# Sus scrofa COPS5 COP9 signalosome subunit 5 [A0A287A976]

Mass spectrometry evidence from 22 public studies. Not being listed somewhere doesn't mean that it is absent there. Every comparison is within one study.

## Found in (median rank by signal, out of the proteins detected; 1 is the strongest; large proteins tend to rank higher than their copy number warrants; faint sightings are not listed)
- pituitary gland | rank 1100 of 6400 (1 study)
- left atrium | rank 990 of 5200 (1 study)
- right atrium | rank 1000 of 5200 (1 study)
- cerebral cortex | rank 950 of 4600 (1 study)
- left ventricle | rank 1100 of 5000 (1 study)
- right ventricle | rank 1100 of 5000 (1 study)
- kidney | rank 920 of 3300 (1 study)
- lung | rank 1200 of 4600 (1 study)
- pancreatic ductal organoids | rank 1700 of 8300 (1 study)
- caudate nucleus | rank 1500 of 5100 (1 study)
- heart left ventricle | rank 1300 of 3500 (1 study)
- skeletal muscle | rank 1300 of 3000 (1 study)
- liver | rank 1800 of 5600 (1 study)
- fermented sausage (Sus scrofa with Lactococcus lactis) | rank 1100 of 1900 (1 study)
- endometrium | rank 1800 of 5100 (1 study)
- peripheral blood mononuclear cells | rank 1400 of 2800 (1 study)
- IPEC-J2 cells | rank 1200 of 2000 (1 study)
- oocytes | rank 1100 of 1700 (1 study)
- lung | rank 1800 of 4200 (2 studies, 1500 to 2200)
- lung upper lobe | rank 1500 of 2900 (1 study)
- lung lower lobe | rank 1600 of 3200 (1 study)
- longissimus dorsi muscle | rank 2200 of 5100 (1 study)
- anterior pituitary cells | rank 2500 of 6400 (1 study)
- pancreas | rank 3000 of 6500 (2 studies, 2300 to 3700)
- jejunum | rank 2300 of 3500 (1 study)
- proximal colon | rank 2400 of 3500 (1 study)

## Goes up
- 6 months vs 0 months old, large-body Lijiang pigs, in longissimus dorsi muscle of large-body Lijiang pigs: 1.5-fold (n=3)
- 6 months vs 0 months old, small-body Lijiang pigs, in longissimus dorsi muscle of small-body Lijiang pigs: 1.8-fold (n=3)